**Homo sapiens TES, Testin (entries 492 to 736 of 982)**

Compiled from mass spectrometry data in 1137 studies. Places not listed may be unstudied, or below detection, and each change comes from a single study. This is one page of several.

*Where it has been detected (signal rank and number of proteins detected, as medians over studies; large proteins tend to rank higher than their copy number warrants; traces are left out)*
- left ventricle — #2000 of 6200 (3 studies, 1900 to 3700)
- 293T cells (Homo sapiens with Severe acute respiratory syndrome coronavirus 2) — #2200 of 7600 (1 study)
- iPSC-derived neuronal cells — #2200 of 7600 (1 study)
- iPSC-derived neural cells — #2300 of 8300 (1 study)
- melanoma tumor — #1300 of 2700 (1 study)
- HEK293T cells (Homo sapiens with Severe acute respiratory syndrome coronavirus 2) — #1900 of 5200 (1 study)
- urine — #1200 of 2300 (1 study)
- induced pluripotent stem cells — #2300 of 7700 (13 studies, middle half 1600 to 2800)
- fibroblasts — #2000 of 5700 (6 studies, 860 to 3300)
- LNCaP cells — #2000 of 6000 (7 studies, 830 to 2600)
- H1688 cells — #1200 of 2200 (1 study)
- craniopharyngioma — #1900 of 5300 (1 study)
- cardiac organoids — #1900 of 5200 (2 studies, 1800 to 2000)
- WI-38 cells — #1300 of 2500 (1 study)
- HMC3 cells — #2400 of 8100 (2 studies, 2200 to 2500)
- lymph node perfusate — #1000 of 1500 (1 study)
- OCI-AML2 cells — #2100 of 6100 (1 study)
- kidney endothelial cells — #2400 of 8500 (1 study)
- HepG2 cells — #2100 of 6200 (19 studies, middle half 1700 to 2600)
- jejunal enteroids — #2200 of 6700 (1 study)
- HepaRG cells — #1300 of 2200 (2 studies, 1200 to 1300)
- prostate — #1800 of 4700 (2 studies, 470 to 3200)
- SK-N-SH cells (Homo sapiens with Severe acute respiratory syndrome coronavirus 2) — #1800 of 4600 (1 study)
- TIG-3 cells — #2200 of 6700 (1 study)
- proximal tubular epithelial cells — #2100 of 6400 (1 study)
- NT2-D1 cells — #1900 of 4800 (1 study)
- MCF-7 cells — #2000 of 5400 (23 studies, middle half 1800 to 2600)
- ocular surface — #1100 of 1600 (1 study)
- Huh1 cells — #2100 of 5900 (2 studies, 2000 to 2200)
- Expi293F cells — #1600 of 3400 (1 study)
- sperm — #1900 of 5000 (4 studies, 1600 to 3100)
- neuroepithelial stem cells — #1600 of 3200 (1 study)
- SUIT-2.028 cells — #1200 of 1700 (1 study)
- stem cell-derived islets — #1900 of 4700 (1 study)
- tumor pericytes — #2100 of 5600 (1 study)
- intestine — #1300 of 2200 (1 study)
- breast cell lines — #1400 of 2300 (1 study)
- OVCAR-8 cells — #2200 of 6300 (2 studies, 1800 to 2700)
- lung microvascular endothelial cells — #1900 of 4600 (1 study)
- U937 cells — #2200 of 5800 (5 studies, 1500 to 2800)
- kidney — #1800 of 3800 (4 studies, 1400 to 2100)
- uterine fluid — #1400 of 2400 (1 study)
- SK-N-SH cells (Homo sapiens with Japanese encephalitis virus) — #1600 of 3200 (1 study)
- SK-MEL-2 cells — #2600 of 8000 (1 study)
- kidney cortex — #1600 of 3100 (3 studies, 320 to 1700)
- jejunal mucosa — #2300 of 6400 (1 study)
- primary hepatocytes — #2100 of 5400 (2 studies, 1700 to 2500)
- H9 embryonic stem cells — #1900 of 4600 (1 study)
- olfactory mucosa — #1700 of 3300 (1 study)
- embryonic stem cells — #2400 of 7100 (4 studies, 1400 to 2900)
- internal thoracic artery endothelial cells — #1600 of 3000 (1 study)
- cardiac microtissue — #1700 of 3300 (1 study)
- RMG-1 cells — #1500 of 2500 (1 study)
- macrophages — #1800 of 3900 (1 study)
- liver sinusoidal endothelial cells — #2400 of 6800 (1 study)
- iPSC-derived cardioids — #2000 of 4600 (1 study)
- cancer-associated fibroblasts — #2400 of 6700 (2 studies, 1100 to 3700)
- iPSC-derived cardiac cells — #2400 of 6800 (1 study)
- SK-N-SH cells — #1700 of 3300 (1 study)
- mitral valve — #1600 of 3000 (1 study)
- JeKo-1 cells — #2200 of 5500 (1 study)
- heart left ventricle — #2400 of 6800 (2 studies, 1300 to 3600)
- hepatic stellate cells — #2400 of 6400 (1 study)
- iPSC-derived cardiomyocytes — #2300 of 6100 (6 studies, 520 to 3500)
- NIH:OVCAR-3 cells — #2100 of 4900 (1 study)
- 2102Ep cells — #1700 of 3200 (1 study)
- N/TERT-1 keratinocytes — #2500 of 6900 (1 study)
- air-liquid interface bronchial epithelial cultures (Homo sapiens with Rhinovirus C) — #1300 of 1900 (1 study)
- MEL202 R625G-DEG cells — #2700 of 7900 (1 study)
- SK-N-SH cells (Homo sapiens with West Nile virus) — #1700 of 3200 (1 study)
- AML cells — #2300 of 5700 (3 studies, 730 to 2900)
- HK-2 cells — #2100 of 4600 (2 studies, 1900 to 2300)
- brain microvascular endothelial cells — #2200 of 4900 (5 studies, 1700 to 4000)
- fibroblasts (Homo sapiens with human cytomegalovirus) — #2500 of 6600 (1 study)
- HFFF-TERT fibroblasts (Homo sapiens with human cytomegalovirus) — #2700 of 7300 (1 study)
- HGEK-16 gingival keratinocytes (Homo sapiens with Aggregatibacter actinomycetemcomitans) — #1800 of 3300 (1 study)
- SU.86.86 cells — #2800 of 7900 (1 study)
- KYSE-270 cells — #2900 of 8300 (1 study)
- peripheral blood AML blasts — #2400 of 5500 (1 study)
- AC16 cells — #2500 of 6500 (2 studies, 1800 to 3300)
- MDA-MB-415 cells — #2000 of 4000 (1 study)
- Huh-7 Lunet cells — #1700 of 2700 (1 study)
- adipose-derived stem cells — #1800 of 3100 (1 study)
- NCI-H23 cells — #2500 of 6100 (2 studies, 2200 to 2800)
- A375R cells — #2400 of 5600 (1 study)
- HMEC-1 cells — #1900 of 3300 (1 study)
- circulating osteoprogenitor cells — #1700 of 2900 (1 study)
- SUM159PT cells — #2400 of 5400 (2 studies, 2200 to 2600)
- HFF-1 cells (Homo sapiens with Human betaherpesvirus 5) — #2300 of 5100 (1 study)
- VL-17A cells — #2600 of 6100 (1 study)
- cerebral organoids — #2700 of 6800 (4 studies, 1700 to 5400)
- myotubes — #2300 of 4800 (1 study)
- cytotrophoblast progenitor cells — #1800 of 2900 (1 study)
- heart — #2200 of 4200 (3 studies, 1700 to 2600)
- valve interstitial cells — #2900 of 7600 (1 study)
- HepAD38 cells — #2200 of 4400 (1 study)
- SET-2 cells — #2600 of 5900 (1 study)
- hepatocyte-like cells — #1900 of 3300 (1 study)
- 1321N1 cells — #3500 of 11000 (1 study)
- HGEK-16 gingival keratinocytes (Homo sapiens with Aggregatibacter aphrophilus) — #2000 of 3300 (1 study)
- RH36 cells — #2200 of 4300 (1 study)
- prostate tumor orthograft (Homo sapiens with Mus musculus) — #1900 of 3000 (1 study)
- HGEK-16 gingival keratinocytes — #1900 of 3100 (1 study)
- H226 cells — #1900 of 3100 (1 study)
- DKFZ-BT66 cells — #2600 of 5700 (1 study)
- SEM cells — #3100 of 8100 (1 study)
- brown adipocytes — #1900 of 3100 (1 study)
- ChiPS4 cells — #2200 of 3900 (1 study)
- glioblastoma — #3200 of 8300 (2 studies, 2700 to 3800)
- H4 cells — #2600 of 5100 (1 study)
- brainstem — #2300 of 4000 (1 study)
- U1 cells (Homo sapiens with Human immunodeficiency virus 1) — #2900 of 6400 (1 study)
- HGEK-16 gingival keratinocytes (Homo sapiens with Aggregatibacter aphrophilus with Aggregatibacter actinomycetemcomitans) — #2100 of 3300 (1 study)
- iPSC-derived midbrain dopaminergic neurons — #3100 of 6800 (2 studies, 2100 to 4100)
- teratoma — #2200 of 3400 (1 study)
- neural stem cells — #3400 of 8400 (2 studies, 2800 to 4100)
- iPSC-derived cardiomyocyte differentiation culture — #2500 of 4400 (1 study)
- MD55A3 cells — #3300 of 7700 (1 study)
- vertebra — #2800 of 5700 (1 study)
- interventricular septum — #2800 of 5400 (1 study)
- paraganglioma — #2200 of 3500 (1 study)
- BT-549 cells — #3000 of 6100 (2 studies, 1800 to 4200)
- CHME3 cells — #2400 of 3800 (1 study)
- PLB-985 cells — #3000 of 5900 (1 study)
- microglia — #3300 of 7200 (1 study)
- Ewing sarcoma cells — #3400 of 7300 (1 study)
- rectal cancer — #2500 of 4000 (1 study)
- SCC-25 cells — #2200 of 3300 (1 study)
- stratum corneum — #2300 of 3500 (1 study)
- mammary xenograft tumor (Homo sapiens with Mus musculus) — #3600 of 8100 (1 study)
- HEL92.1.7 cells — #3100 of 5800 (1 study)
- SK-MEL-239 cells — #2800 of 4700 (1 study)
- iPSC-derived macrophages — #3500 of 7200 (2 studies, 3100 to 3900)
- hESC-derived organoids — #3500 of 7200 (1 study)
- MelJuSo cells — #3000 of 5000 (2 studies, 1700 to 4300)
- bone marrow stromal stem cells — #2600 of 3700 (1 study)
- lung adenocarcinoma cells — #3600 of 7100 (2 studies, 3500 to 3600)
- pluripotent stem cells — #3200 of 5600 (1 study)
- stem cell-derived cerebral organoids — #3200 of 5600 (1 study)
- HAP1 cells — #3600 of 7100 (9 studies, middle half 3000 to 4000)
- liver — #3100 of 5100 (11 studies, middle half 2400 to 3200)
- MUTZ-3 cells — #2800 of 4200 (1 study)
- neural progenitor cells — #3800 of 7500 (2 studies, 3000 to 4600)
- HEL cells — #3300 of 5500 (1 study)
- A2780 cells — #3100 of 4900 (3 studies, 1000 to 3200)
- PEO1 cells — #3500 of 6300 (1 study)
- SIG-M5 cells — #3500 of 5800 (1 study)
- myocardium — #3600 of 6000 (1 study)
- cortical organoids — #3200 of 4900 (1 study)
- fibroblasts (Homo sapiens with Human betaherpesvirus 5) — #3900 of 6900 (1 study)
- medulloblastoma tumor — #4300 of 8300 (1 study)
- MIA PaCa-2 cells — #4400 of 8600 (1 study)
- EOL-1 cells — #3700 of 5900 (1 study)
- 2-cell embryo — #3800 of 6100 (1 study)
- iPSC-derived astrocytes (Homo sapiens with JC polyomavirus) — #4300 of 7600 (1 study)
- vertebra bone marrow — #3600 of 5400 (1 study)
- soleus muscle — #3800 of 5800 (1 study)
- iPSC-derived midbrain progenitor cells — #4200 of 6700 (1 study)
- medulloblastoma — #4500 of 7700 (2 studies, 4300 to 4700)
- Merkel cell carcinoma xenograft tumor (Homo sapiens with Mus musculus) — #6500 of 11000 (1 study)

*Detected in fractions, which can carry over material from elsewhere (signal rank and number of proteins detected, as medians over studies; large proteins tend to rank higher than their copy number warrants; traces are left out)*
- aorta, heparin cation exchange peak — #130 of 1900 (1 study)
- pancreatic cancer cell lines, cell surface — #200 of 3600 (1 study)
- MHCCLM3 cells, extracellular vesicles — #150 of 1500 (1 study)
- MHCC97L cells, extracellular vesicles — #160 of 1500 (1 study)
- HBEC34-KT cells, culture medium — #400 of 5000 (1 study)
- Huh7 cells, cytoplasm — #470 of 5700 (1 study)
- plasma cells, cell surface — #400 of 3500 (1 study)
- Huh7 cells, culture medium — #260 of 1400 (1 study)
- aorta, whole extract — #250 of 1200 (1 study)
- foreskin fibroblasts, cytoplasm — #550 of 5900 (1 study)
- IMR-90 cells, insoluble fraction — #620 of 7300 (1 study)
- MDA-MB-231 cells, cytosol — #500 of 4200 (1 study)
- appendix, lysosome-enriched fraction — #370 of 2100 (1 study)
- MDS-L cells, nucleus — #390 of 2400 (1 study)
- nasal epithelial cells, mucus — #530 of 4000 (1 study)
- K562 cells, NP-40-soluble fraction — #660 of 5400 (1 study)
- 16HBE14o- cells, microvesicles — #570 of 3800 (1 study)
- PC-3 cells, extracellular vesicles — #290 of 1000 (1 study)
- aorta, anion exchange late peak — #330 of 1200 (1 study)
- bronchial epithelial cells, mucus — #610 of 4000 (1 study)
- aorta, anion exchange early peak — #350 of 1200 (1 study)
- HCT116 cells, cytoplasm — #540 of 2700 (1 study)
- keratinocytes, culture medium — #430 of 1600 (1 study)
- pancreatic cancer cell lines, culture medium — #700 of 4100 (1 study)
- RPE1 cells, DNA-protein cross-links — #510 of 2200 (1 study)
- K562 cells, lysosomal insoluble fraction — #660 of 3600 (1 study)
- lung cancer cell lines, culture medium — #710 of 4100 (1 study)
- HEK293 cells, soluble fraction — #760 of 4300 (1 study)
- HNSCC cell lines, culture medium — #640 of 3000 (1 study)
- cancer-associated fibroblasts, culture medium — #760 of 4100 (1 study)
- HEK293F cells, cytosol — #650 of 2900 (1 study)
- iPSC-derived motor neurons, synaptosomes — #700 of 3300 (1 study)
- seminal plasma, extracellular vesicles — #580 of 2200 (1 study)
- engineered vascular tissue, ECM-enriched extract (guanidine) — #1200 of 7800 (1 study)
- AMO-1 cells, cell surface — #770 of 3300 (1 study)
- 16HBE14o- cells, microvesicles (Homo sapiens with Mycobacteroides abscessus) — #920 of 4500 (1 study)
- colorectal cancer cell lines, culture medium — #880 of 4100 (1 study)
- BxPC-3 cells, culture medium — #700 of 2600 (1 study)
- vascular smooth muscle cells, extracellular vesicles — #860 of 3900 (1 study)
- Expi293F cells, extracellular vesicles — #740 of 2900 (1 study)
- HEK293 cells, cytosol — #820 of 3500 (1 study)
- HCT116 cells, culture medium — #690 of 2400 (1 study)
- HEK293F cells, cytoplasm — #1100 of 5700 (1 study)
- LS1034 cells, culture medium — #1100 of 5700 (1 study)
- HUVEC, culture medium — #820 of 3100 (1 study)
- metastatic melanoma tissue, extracellular vesicles — #1200 of 6000 (1 study)
- engineered vascular tissue, soluble extract — #1400 of 8100 (1 study)
- KM12L4a cells, culture medium — #810 of 2700 (1 study)
- LAPC-4 cells, extracellular vesicles — #1200 of 5600 (1 study)
- amniotic fluid, extracellular vesicles — #900 of 3400 (1 study)
- pancreatic ductal adenocarcinoma cells, secretome — #900 of 3100 (1 study)
- iPSC-derived cardiac fibroblast matrix, decellularized extracellular matrix — #1600 of 5700 (1 study)

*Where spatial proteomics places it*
- cytosol — HEK293 cells, THP-1 cells, HaCaT cells, iPSC-CMs, CFBE41o- cells, A549 cells

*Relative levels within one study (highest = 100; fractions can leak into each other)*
- kidney cancer cell lines 100, prostate cancer cell lines 92, large intestine cancer cell lines 91, endometrium cancer cell lines 91, down to soft tissue cancer cell lines 9
- SK-BR-3 cells 100, HCC1187 cells 64, HCC70 cells 58, HCC1954 cells 46, down to BT-549 cells 22
- CAL-51 cells 100, BT-20 cells 80, MDA-MB-157 cells 74, SUM149PT cells 70, down to T47D cells 22
- SUM185PE cells 100, MDA-MB-231 cells 76, MDA-MB-468 cells 49, HCC1599 cells 45, down to HCC2157 cells 18
- Kupffer cells 100, hepatic stellate cells 38, liver sinusoidal endothelial cells 28
- foreskin fibroblasts 100, induced pluripotent stem cells 43, embryoid bodies 35
- HT-29 cells 100, RKO cells 43, induced pluripotent stem cells 30
- foreskin fibroblasts 100, embryoid bodies 62, embryonic stem cells 46
- embryoid bodies 100, foreskin fibroblasts 85, embryonic stem cells 53
- A-498 cells 100, ACHN cells 91, Caki-2 cells 83, Caki-1 cells 50, down to ECRF24 cells 36
- RS4;11 cells 100, ME-1 cells 98, KG-1 cells 91, SD-1 cells 89, down to OCI-AML5 cells 4
- SK-MEL-3 cells 100, SK-MEL-1 cells 87, G-361 cells 60, RPMI-7951 cells 52, down to SH-4 cells 17
- PEER cells 100, TALL-104 cells 80, BE-13 cells 59, MOLT-16 cells 53, down to HPB-ALL cells 5
- COR-L24 cells 100, SU.86.86 cells 32, KYSE-270 cells 29, TT cells 1
- foreskin fibroblasts 100, 2102Ep cells 22, embryonic stem cells 9
- iPSC-derived endothelial cells 100, HUVEC 38, induced pluripotent stem cells 9
- CAL-33 cells 100, HEK293T cells 20, SK-N-AS cells 12, Jurkat cells 6
- stromal vascular fraction 100, white adipose tissue 48, adipocytes 9
- HCT116 cells 100, RPE1 cells 68, HEK293T cells 26, U2OS cells 4
- Hep3B cells 100, SNU-387 cells 99, SNU-182 cells 69, Huh7 cells 64, down to HLE cells 8
- NCI-H1975 cells 100, K562 cells 77, NCI-H2030 cells 62, LPS141 cells 39, down to SK-MEL-2 cells 18
- HPAC cells 100, AsPC-1 cells 84, Panc 10.05 cells 69, PANC-1 cells 58, down to SW1990 cells 31
- HEK293 cells 100, HepG2 cells 57, RKO cells 49, LNCaP cells 45, down to Jurkat cells 1
- NCI-H1975 cells culture medium 100, NCI-H1437 cells culture medium 41, NCI-H23 cells culture medium 19
- PANC-1 cells 100, PANC-1 and stellate cell co-culture 78, pancreatic stellate cells 6
- PANC-1 cells 100, PANC-1 and stellate cell co-culture 90, pancreatic stellate cells 32
- IGROV1 cells 100, KURAMOCHI cells 98, JHOC-5 cells 71, OVSAHO cells 53, down to A2780 cells 11
- gastric tumor stroma 100, gastric tumor tissue immune cells 69, gastric tumor tissue 28
- MOLM-16 cells 100, K562 cells 88, NOMO-1 cells 40
- MDA-MB-231 cells 100, MCF10A cells 69, BT-549 cells 3
- fractions of HEK293T cells: whole 100, microsomes 74, REEP5-positive ER membrane vesicles 32